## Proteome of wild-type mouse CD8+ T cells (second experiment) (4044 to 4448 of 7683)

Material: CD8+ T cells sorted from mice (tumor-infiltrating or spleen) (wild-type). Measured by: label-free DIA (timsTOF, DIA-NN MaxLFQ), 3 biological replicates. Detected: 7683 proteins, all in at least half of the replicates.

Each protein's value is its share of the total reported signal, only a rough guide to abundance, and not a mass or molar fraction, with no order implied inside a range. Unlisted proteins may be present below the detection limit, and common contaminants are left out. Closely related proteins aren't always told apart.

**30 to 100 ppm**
Aatf (Protein AATF); Abca7 (ATP-binding cassette sub-family A member 7); Abcf3 (ATP-binding cassette sub-family F member 3); Abhd4 ((Lyso)-N-acylphosphatidylethanolamine lipase); Acad10 (Acyl-CoA dehydrogenase family member 10); Acvrl1 (Activin receptor type-1-like); Ada (Adenosine deaminase); Adarb1 (Double-stranded RNA-specific editase 1); Adat1 (tRNA-specific adenosine deaminase 1); Adat3 (Probable inactive tRNA-specific adenosine deaminase-like protein 3).
Aff4 (AF4/FMR2 family member 4); Agpat1 (1-acyl-sn-glycerol-3-phosphate acyltransferase alpha); Aktip (AKT-interacting protein); Antxr2 (Anthrax toxin receptor 2); Aph1a (Gamma-secretase subunit APH-1A); Arhgap15 (Rho GTPase-activating protein 15); Arhgap27 (Rho GTPase-activating protein 27); Arid4b (AT-rich interactive domain-containing protein 4B); Arpin (Arpin); Ash2l (Set1/Ash2 histone methyltransferase complex subunit ASH2).
Atg4b (Cysteine protease ATG4B); Atg5 (Autophagy protein 5); Atp11c (Phospholipid-transporting ATPase 11C); Atp13a2 (Polyamine-transporting ATPase 13A2); Atp2b4 (Plasma membrane calcium-transporting ATPase 4); Atp6v1f (V-type proton ATPase subunit F); Auh (Methylglutaconyl-CoA hydratase, mitochondrial); Bag5 (BAG family molecular chaperone regulator 5); Bcas2 (Pre-mRNA-splicing factor SPF27); Bcat1 (Branched-chain-amino-acid aminotransferase, cytosolic).
Bckdk (Branched-chain alpha-ketoacid dehydrogenase kinase); Bcl2l1 (Bcl-2-like protein 1); Bcl9l (B-cell CLL/lymphoma 9-like protein); Bcs1l (Mitochondrial chaperone BCS1); Bltp3a (Bridge-like lipid transfer protein family member 3A); C1galt1 (Glycoprotein-N-acetylgalactosamine 3-beta-galactosyltransferase 1); C2cd5 (C2 domain-containing protein 5); Cacna1h (Voltage-dependent T-type calcium channel subunit alpha-1H); Carnmt1 (Carnosine N-methyltransferase); Caskin2 (Caskin-2).
Cbll1 (E3 ubiquitin-protein ligase Hakai); Cbr3 (Carbonyl reductase [NADPH] 3); Ccdc9 (Coiled-coil domain-containing protein 9); Ccnt1 (Cyclin-T1); Ccny (Cyclin-Y); Ccs (Copper chaperone for superoxide dismutase); Cd6 (T-cell differentiation antigen CD6); Cd72 (B-cell differentiation antigen CD72); Cda (Cytidine deaminase); Cdk19 (Cyclin-dependent kinase 19).
Cdkn2a (Tumor suppressor ARF); Cetn3 (Centrin-3); Cfp (Properdin); Chid1 (Chitinase domain-containing protein 1); Chmp1b1 (Charged multivesicular body protein 1B1); Chrac1 (Chromatin accessibility complex protein 1); Clybl (Citramalyl-CoA lyase, mitochondrial); Cnot10 (CCR4-NOT transcription complex subunit 10); Cnot2 (CCR4-NOT transcription complex subunit 2); Cnot4 (CCR4-NOT transcription complex subunit 4).
Commd5 (COMM domain-containing protein 5); Commd7 (COMM domain-containing protein 7); Coq4 (Ubiquinone biosynthesis protein COQ4 homolog, mitochondrial); Coq9 (Ubiquinone biosynthesis protein COQ9, mitochondrial); Cox20 (Cytochrome c oxidase assembly protein COX20, mitochondrial); Crabp2 (Cellular retinoic acid-binding protein 2); Crot (Peroxisomal carnitine O-octanoyltransferase); Ctdnep1 (CTD nuclear envelope phosphatase 1); Cwc27 (Spliceosome-associated protein CWC27 homolog); Cwf19l1 (CWF19-like protein 1).
Cx3cr1 (CX3C chemokine receptor 1); Cyb561a3 (Lysosomal membrane ascorbate-dependent ferrireductase CYB561A3); Cyp51a1 (Lanosterol 14-alpha demethylase); D8Ertd738e (Leydig cell tumor 10 kDa protein homolog); Dcaf4 (DDB1- and CUL4-associated factor 4); Dck (Deoxycytidine kinase); Ddah1 (N(G),N(G)-dimethylarginine dimethylaminohydrolase 1); Ddx31 (ATP-dependent DNA helicase DDX31); Ddx52 (Probable ATP-dependent RNA helicase DDX52); Ddx54 (ATP-dependent RNA helicase DDX54).
Dennd1a (DENN domain-containing protein 1A); Dennd2a (DENN domain-containing protein 2A); Dennd4b (DENN domain-containing protein 4B); Dennd4c (DENN domain-containing protein 4C); Dhodh (Dihydroorotate dehydrogenase (quinone), mitochondrial); Dhps (Deoxyhypusine synthase); Dhx29 (ATP-dependent RNA helicase DHX29); Dhx35 (Probable ATP-dependent RNA helicase DHX35); Dlg1 (Disks large homolog 1); Dmbt1 (Scavenger receptor cysteine-rich domain-containing protein DMBT1).
Dnajb6 (DnaJ homolog subfamily B member 6); Dnajc1 (DnaJ homolog subfamily C member 1); Dpp4 (Dipeptidyl peptidase 4); Dst (Dystonin); Dtd1 (D-aminoacyl-tRNA deacylase 1); Dynlt3 (Dynein light chain Tctex-type 3); Edc3 (Enhancer of mRNA-decapping protein 3); Ehd2 (EH domain-containing protein 2); Eif4e2 (Eukaryotic translation initiation factor 4E type 2); Eloa (Elongin-A).
Eogt (EGF domain-specific O-linked N-acetylglucosamine transferase); Epb41 (Protein 4.1); Epc2 (Enhancer of polycomb homolog 2); Eral1 (GTPase Era, mitochondrial); Erg28 (Ergosterol biosynthetic protein 28 homolog); Ergic3 (Endoplasmic reticulum-Golgi intermediate compartment protein 3); Eri1 (3'-5' exoribonuclease 1); Evi2b (Protein EVI2B); Exoc5 (Exocyst complex component 5); Exoc7 (Exocyst complex component 7).
Ext2 (Exostosin-2); Extl2 (Exostosin-like 2); Eya3 (Protein phosphatase EYA3); Fah (Fumarylacetoacetase); Fam234b (Protein FAM234B); Fam32a (Protein FAM32A); Fam76b (Protein FAM76B); Fbxo6 (F-box only protein 6); Fbxo7 (F-box only protein 7); Fcf1 (rRNA-processing protein FCF1 homolog).
Fn3krp (Ketosamine-3-kinase); Fnbp4 (Formin-binding protein 4); Fuca1 (Tissue alpha-L-fucosidase); Fxr2 (RNA-binding protein FXR2); Fyco1 (FYVE and coiled-coil domain-containing protein 1); Gadd45gip1 (Large ribosomal subunit protein mL64); Galt (Galactose-1-phosphate uridylyltransferase); Gcdh (Glutaryl-CoA dehydrogenase, mitochondrial); Gemin4 (Gem (Nuclear organelle) associated protein 4); Ggcx (Vitamin K-dependent gamma-carboxylase).
Ggh (Gamma-glutamyl hydrolase); Ggps1 (Geranylgeranyl pyrophosphate synthase); Gne (Bifunctional UDP-N-acetylglucosamine 2-epimerase/N-acetylmannosamine kinase); Gnpat (Dihydroxyacetone phosphate acyltransferase); Gorasp1 (Golgi reassembly-stacking protein 1); Gps2 (G protein pathway suppressor 2); Gramd4 (GRAM domain-containing protein 4); Gsk3a (Glycogen synthase kinase-3 alpha); Hacl1 (2-hydroxyacyl-CoA lyase 1); Haus7 (HAUS augmin-like complex subunit 7).
Hax1 (HCLS1-associated protein X-1); Hbs1l (HBS1-like protein); Hcfc2 (Host cell factor 2); Heatr5b (HEAT repeat-containing protein 5B); Hectd3 (E3 ubiquitin-protein ligase HECTD3); Hmbs (Porphobilinogen deaminase); Hmg20a (High mobility group protein 20A); Hspa2 (Heat shock-related 70 kDa protein 2); Htatsf1 (17S U2 SnRNP complex component HTATSF1); Hycc1 (Hyccin).
Ifit1 (Antiviral innate immune response effector IFIT1); Ifngr1 (Interferon gamma receptor 1); Ift80 (Intraflagellar transport protein 80 homolog); Igsf6 (Immunoglobulin superfamily member 6); Ilkap (Integrin-linked kinase-associated serine/threonine phosphatase 2C); Inpp5b (Type II inositol 1,4,5-trisphosphate 5-phosphatase); Ints10 (Integrator complex subunit 10); Ints11 (Integrator complex subunit 11); Ints5 (Integrator complex subunit 5); Ipo8 (Importin-8).
Irf2bp1 (Interferon regulatory factor 2-binding protein 1); Isy1 (Pre-mRNA-splicing factor ISY1 homolog); Itpkc (Inositol-trisphosphate 3-kinase C); Kdm5a (Lysine-specific demethylase 5A); Kiaa0319l (Dyslexia-associated protein KIAA0319-like protein); Kiaa1671 (Uncharacterized protein KIAA1671); Klf13 (Krueppel-like factor 13); Larp4b (La-related protein 4B); Lef1 (Lymphoid enhancer-binding factor 1); Lrch4 (Leucine-rich repeat and calponin homology domain-containing protein 4).
Lrrc8c (Volume-regulated anion channel subunit LRRC8C); Lrrfip2 (Leucine-rich repeat flightless-interacting protein 2); Lss (Lanosterol synthase); Ltn1 (E3 ubiquitin-protein ligase listerin); Man1a2 (Mannosyl-oligosaccharide 1,2-alpha-mannosidase IB); Man1b1 (Endoplasmic reticulum mannosyl-oligosaccharide 1,2-alpha-mannosidase); Map3k11 (Mitogen-activated protein kinase kinase kinase 11); Map3k7 (Mitogen-activated protein kinase kinase kinase 7); Mcrip1 (Mapk-regulated corepressor-interacting protein 1); Mdp1 (Magnesium-dependent phosphatase 1).
Meaf6 (Chromatin modification-related protein MEAF6); Med23 (Mediator of RNA polymerase II transcription subunit 23); Med27 (Mediator of RNA polymerase II transcription subunit 27); Mff (Mitochondrial fission factor); Micu2 (Calcium uptake protein 2, mitochondrial); Mlf2 (Myeloid leukemia factor 2); Mllt1 (Btk-PH-domain binding protein); Mmp14 (Matrix metalloproteinase-14); Mnat1 (CDK-activating kinase assembly factor MAT1); Mon2 (Protein MON2 homolog).
Mpc1 (Mitochondrial pyruvate carrier 1); Mrpl16 (Large ribosomal subunit protein uL16m); Mrpl32 (Large ribosomal subunit protein bL32m); Mrpl41 (Large ribosomal subunit protein mL41); Mrpl44 (Large ribosomal subunit protein mL44); Mrps2 (Small ribosomal subunit protein uS2m); Mrps28 (Small ribosomal subunit protein bS1m); Mrps30 (Large ribosomal subunit protein mL65); Mrps6 (Small ribosomal subunit protein bS6m); Mrs2 (Magnesium transporter MRS2 homolog, mitochondrial).
Mta3 (Metastasis-associated protein MTA3); Mtnd5 (NADH-ubiquinone oxidoreductase chain 5); Mttp (Microsomal triglyceride transfer protein large subunit); Naa16 (N-alpha-acetyltransferase 16, NatA auxiliary subunit); Naa35 (N-alpha-acetyltransferase 35, NatC auxiliary subunit); Naa40 (N-alpha-acetyltransferase 40); Nab2 (NGFI-A-binding protein 2); Nacc1 (Nucleus accumbens-associated protein 1); Nars2 (Asparaginyl-tRNA synthetase); Nat2 (Arylamine N-acetyltransferase 2).
Nde1 (Nuclear distribution protein nudE homolog 1); Ndufb8 (NADH dehydrogenase [ubiquinone] 1 beta subcomplex subunit 8, mitochondrial); Nelfe (Negative elongation factor E); Nfam1 (NFAT activation molecule 1); Nfatc2ip (NFATC2-interacting protein); Nle1 (Notchless protein homolog 1); Nol11 (Nucleolar protein 11); Nsmce1 (Non-structural maintenance of chromosomes element 1 homolog); Nt5c3a (Cytosolic 5'-nucleotidase 3A); Ntaq1 (Protein N-terminal glutamine amidohydrolase).
Nudt2 (Bis(5'-nucleosyl)-tetraphosphatase [asymmetrical]); Oard1 (ADP-ribose glycohydrolase OARD1); Odr4 (Protein odr-4 homolog); Padi2 (Protein-arginine deiminase type-2); Paf1 (RNA polymerase II-associated factor 1 homolog); Pank4 (4'-phosphopantetheine phosphatase); Parp4 (Protein mono-ADP-ribosyltransferase PARP4); Pdcd2 (Programmed cell death protein 2); Pdcd5 (Programmed cell death protein 5); Pdia5 (Protein disulfide-isomerase A5).
Pdk1 ([Pyruvate dehydrogenase (acetyl-transferring)] kinase isozyme 1, mitochondrial); Pdpr (Pyruvate dehydrogenase phosphatase regulatory subunit, mitochondrial); Pfdn2 (Prefoldin subunit 2); Phf2 (Lysine-specific demethylase PHF2); Phip (PH-interacting protein); Pi4kb (Phosphatidylinositol 4-kinase beta); Pip4p2 (Type 2 phosphatidylinositol 4,5-bisphosphate 4-phosphatase); Pip5k1c (Phosphatidylinositol 4-phosphate 5-kinase type-1 gamma); Pkd2 (Polycystin-2); Pkn2 (Serine/threonine-protein kinase N2).
Plscr1 (Phospholipid scramblase 1); Poc5 (Centrosomal protein POC5); Pogz (Pogo transposable element with ZNF domain); Pola2 (DNA polymerase alpha subunit B); Pole3 (DNA polymerase epsilon subunit 3); Ppil3 (Peptidyl-prolyl cis-trans isomerase-like 3); Ppp3cb (Serine/threonine-protein phosphatase 2B catalytic subunit beta isoform); Prg2 (Bone marrow proteoglycan); Prim1 (DNA primase small subunit); Pstpip2 (Proline-serine-threonine phosphatase-interacting protein 2).
Pter (N-acetyltaurine hydrolase); Ptpn7 (Tyrosine-protein phosphatase non-receptor type 7); Ptprj (Receptor-type tyrosine-protein phosphatase eta); Pus7l (Pseudouridylate synthase PUS7L); Pwp2 (Periodic tryptophan protein 2 homolog); Pzp (Pregnancy zone protein); Q8BGC1 (UPF0489 protein C5orf22 homolog); Q8C3W1 (Uncharacterized protein C1orf198 homolog); Qtrt2 (Queuine tRNA-ribosyltransferase accessory subunit 2); R3hcc1l (Coiled-coil domain-containing protein R3HCC1L).
Rab34 (Ras-related protein Rab-34); Rabep1 (Rab GTPase-binding effector protein 1); Rabgef1 (Rab5 GDP/GTP exchange factor); Ralgapa1 (Ral GTPase-activating protein subunit alpha-1); Ranbp10 (Ran-binding protein 10); Rars2 (Probable arginine--tRNA ligase, mitochondrial); Rbm27 (RNA-binding protein 27); Rcan3 (Calcipressin-3); Rcl1 (RNA 3'-terminal phosphate cyclase-like protein); Rcor1 (REST corepressor 1).
Rdh10 (Retinol dehydrogenase 10); Rgs14 (Regulator of G-protein signaling 14); Rhoh (Rho-related GTP-binding protein RhoH); Rin1 (Ras and Rab interactor 1); Rin2 (Ras and Rab interactor 2); Rnf121 (E3 ubiquitin ligase Rnf121); Rnf25 (E3 ubiquitin-protein ligase RNF25); RO60 (RNA-binding protein Ro60); Rpp25l (Ribonuclease P protein subunit p25-like protein); Rrp1b (Ribosomal RNA processing protein 1 homolog B).
Rsbn1 (Lysine-specific demethylase 9); Rsl24d1 (Probable ribosome biogenesis protein RLP24); Rsrc2 (Arginine/serine-rich coiled-coil protein 2); Rtf1 (RNA polymerase-associated protein RTF1 homolog); Scai (Protein SCAI); Scin (Scinderin); Sco2 (Protein SCO2 homolog, mitochondrial); Sec61a2 (Protein transport protein Sec61 subunit alpha isoform 2); Selenoo (Protein adenylyltransferase SelO, mitochondrial); Senp3 (Sentrin-specific protease 3).
Sephs2 (Selenide, water dikinase 2); Sepsecs (O-phosphoseryl-tRNA(Sec) selenium transferase); Serpina1a/Serpina1c (Alpha-1-antitrypsin 1-1); Sestd1 (SEC14 domain and spectrin repeat-containing protein 1); Sgf29 (SAGA-associated factor 29); Sgpp1 (Sphingosine-1-phosphate phosphatase 1); Sharpin (Sharpin); Sin3b (Paired amphipathic helix protein Sin3b); Slc11a2 (Natural resistance-associated macrophage protein 2); Slc25a17 (Peroxisomal membrane protein PMP34).
Slc25a22 (Mitochondrial glutamate carrier 1); Slc35b2 (Adenosine 3'-phospho 5'-phosphosulfate transporter 1); Slc35e1 (Solute carrier family 35 member E1); Slc7a2 (Cationic amino acid transporter 2); Slc7a6os (Probable RNA polymerase II nuclear localization protein SLC7A6OS); Slc9a1 (Sodium/hydrogen exchanger 1); Slco2a1 (Solute carrier organic anion transporter family member 2A1); Smarcad1 (SWI/SNF-related matrix-associated actin-dependent regulator of chromatin subfamily A containing DEAD/H box 1); Smc5 (Structural maintenance of chromosomes protein 5); Smg7 (Nonsense-mediated mRNA decay factor SMG7).
Snx16 (Sorting nexin-16); Snx7 (Sorting nexin-7); Snx8 (Sorting nexin-8); Sorbs3 (Vinexin); Spart (Spartin); Specc1 (Cytospin-B); Spi1 (Transcription factor PU.1); Srcap (Snf2-related CREBBP activator protein); Ssh3 (Protein phosphatase Slingshot homolog 3); St3gal1 (CMP-N-acetylneuraminate-beta-galactosamide-alpha-2,3-sialyltransferase 1).
Stat5b (Signal transducer and activator of transcription 5B); Steap3 (Metalloreductase STEAP3); Steep1 (STING ER exit protein); Stx2 (Syntaxin-2); Suox (Sulfite oxidase, mitochondrial); Syvn1 (E3 ubiquitin-protein ligase synoviolin); Szrd1 (SUZ RNA-binding domain-containing); Tab2 (TGF-beta-activated kinase 1 and MAP3K7-binding protein 2); Tacc1 (Transforming acidic coiled-coil-containing protein 1); Taf5 (Transcription initiation factor TFIID subunit 5).
Taok1 (Serine/threonine-protein kinase TAO1); Tarbp2 (RISC-loading complex subunit TARBP2); Tbc1d1 (TBC1 domain family member 1); Tbc1d10a (TBC1 domain family member 10A); Tbc1d10b (TBC1 domain family member 10B); Tbc1d13 (TBC1 domain family member 13); Tbc1d5 (TBC1 domain family member 5); Tbc1d8b (TBC1 domain family member 8B); Tdrd3 (Tudor domain-containing protein 3); Tead1 (Transcriptional enhancer factor TEF-1).
Tefm (Transcription elongation factor, mitochondrial); Terf2 (Telomeric repeat-binding factor 2); Tfap2a (Transcription factor AP-2-alpha); Tfe3 (Transcription factor E3); Tfip11 (Tuftelin-interacting protein 11); Tgfbrap1 (Transforming growth factor-beta receptor-associated protein 1); Tgs1 (Trimethylguanosine synthase); Them6 (Protein THEM6); Thoc5 (THO complex subunit 5 homolog); Tlk1 (Serine/threonine-protein kinase tousled-like 1).
Tmem201 (Transmembrane protein 201); Tmem41b (Transmembrane protein 41B); Tmlhe (Trimethyllysine dioxygenase, mitochondrial); Toe1 (Target of EGR1 protein 1); Top3b (DNA topoisomerase 3-beta-1); Tor2a (Torsin-2A); Tpcn2 (Two pore channel protein 2); Tpmt (Thiopurine S-methyltransferase); Trappc2l (Trafficking protein particle complex subunit 2-like protein); Trappc4 (Trafficking protein particle complex subunit 4).
Trim33 (E3 ubiquitin-protein ligase TRIM33); Trmt11 (tRNA (guanine(10)-N(2))-methyltransferase TRMT11); Trmu (Mitochondrial tRNA-specific 2-thiouridylase 1); Tsen34 (tRNA-splicing endonuclease subunit Sen34); Ttc27 (Tetratricopeptide repeat protein 27); Tubgcp4 (Gamma-tubulin complex component 4); Txndc9 (Thioredoxin domain-containing protein 9); Tyms (Thymidylate synthase); Ube2j1 (Ubiquitin-conjugating enzyme E2 J1); Ube2q1 (Ubiquitin-conjugating enzyme E2 Q1).
Ubr1 (E3 ubiquitin-protein ligase UBR1); Ubr2 (E3 ubiquitin-protein ligase UBR2); Uckl1 (Uridine-cytidine kinase-like 1); Unc13d (Protein unc-13 homolog D); Utp23 (rRNA-processing protein UTP23 homolog); Utp3 (Something about silencing protein 10); Vav3 (Guanine nucleotide exchange factor VAV3); Vma21 (Vacuolar ATPase assembly integral membrane protein Vma21); Vps33b (Vacuolar protein sorting-associated protein 33B); Vps53 (Vacuolar protein sorting-associated protein 53 homolog).
Vti1a (Vesicle transport through interaction with t-SNAREs homolog 1A); Wdr41 (WD repeat-containing protein 41); Wdr46 (WD repeat-containing protein 46); Wdr48 (WD repeat-containing protein 48); Wdr62 (WD repeat-containing protein 62); Wdr7 (WD repeat-containing protein 7); Wfs1 (Wolframin); Wnk3 (Serine/threonine-protein kinase WNK3); Xpr1 (Solute carrier family 53 member 1); Yars2 (Tyrosine--tRNA ligase, mitochondrial).
Yipf4 (Protein YIPF4); Zbp1 (Z-DNA-binding protein 1); Zbtb33 (Transcriptional regulator Kaiso); Zbtb8os (Protein archease); Zfp36l1 (mRNA decay activator protein ZFP36L1); Zfyve28 (Lateral signaling target protein 2 homolog); Zhx2 (Zinc fingers and homeoboxes protein 2); Zmat2 (Zinc finger matrin-type protein 2); Zmiz1 (Zinc finger MIZ domain-containing protein 1); Zmynd8 (Zinc finger, MYND-type containing 8).
Znf330 (Zinc finger protein 330); Znf512 (Zinc finger protein 512); Zpr1 (Zinc finger protein ZPR1); Zswim8 (Zinc finger SWIM domain-containing protein 8); Zwilch (Protein zwilch homolog).